# Heterogeneous nuclear ribonucleoprotein 1 (RNP1), Arabidopsis thaliana

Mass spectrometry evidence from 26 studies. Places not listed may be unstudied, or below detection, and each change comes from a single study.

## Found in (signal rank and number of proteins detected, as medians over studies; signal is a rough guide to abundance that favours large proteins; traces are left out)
  root | no. 1500 of 7600 (3 studies, 830 to 4400)
  mature pollen | no. 1200 of 3700 (1 study)
  leaf epidermis (Arabidopsis thaliana with Fusarium graminearum) | no. 1400 of 3600 (1 study)
  whole plant | no. 1800 of 4900 (3 studies, 1100 to 2200)
  shoot | no. 1800 of 5200 (2 studies, 1800 to 1900)
  seedling | no. 1800 of 5000 (11 studies, middle half 1600 to 2500)
  leaf epidermis | no. 1700 of 3700 (1 study)
  leaf | no. 1600 of 3100 (2 studies)
  seed | no. 3500 of 7800 (1 study)
  cultured cells | no. 3400 of 5100 (2 studies, 2300 to 4500)

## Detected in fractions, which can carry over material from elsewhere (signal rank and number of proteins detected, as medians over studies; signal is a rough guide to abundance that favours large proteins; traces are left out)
  cell suspension culture, soluble fraction | no. 1800 of 6000 (1 study)

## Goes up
  phosphate vs phosphite [Arabidopsis thaliana suspension cell cultures]: 1.7x (n=4)

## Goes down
  carbon starvation vs control with carbon [Arabidopsis thaliana Col-0 plants]: 1.7x (n=4)
  carbon starvation vs control with carbon, in atg5 knockout [Arabidopsis thaliana plants]: 2.3x (n=4)
  nitrogen starvation vs control with nitrogen, in atg5 knockout [Arabidopsis thaliana plants]: 1.9x (n=4)
  carbon starvation vs control with carbon, in atg7 knockout [Arabidopsis thaliana plants]: 2.8x (n=4)

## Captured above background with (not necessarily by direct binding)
  UV crosslinked vs non-crosslinked oligo(dT) capture [oligo(dT) RNA interactome capture pull-downs from leaves of mature Arabidopsis thaliana Col-0 plants]: quantified only in UV crosslinked (n=4)
  M1-linked tetraubiquitin pull-down vs monoubiquitin [pull-downs from leaves of four-week-old Arabidopsis thaliana plants 24 h after spraying with 0.5 mM salicylic acid]: quantified only in M1 chains (n=3)